Bromodomain-containing 3, opposite strand (Brd3os) in Mus musculus

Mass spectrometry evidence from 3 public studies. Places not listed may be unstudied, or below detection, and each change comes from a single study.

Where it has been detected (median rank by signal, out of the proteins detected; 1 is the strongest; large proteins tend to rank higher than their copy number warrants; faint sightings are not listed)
• primary neurons — no. 2400 of 9200 (1 study)
• kidney glomerulus — no. 4500 of 8800 (1 study)
• brain — no. 5800 of 11000 (1 study)
• kidney — no. 7300 of 11000 (1 study)

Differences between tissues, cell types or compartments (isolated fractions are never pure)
• kidney vs brain, in Mus musculus: 2.2× lower (n=2)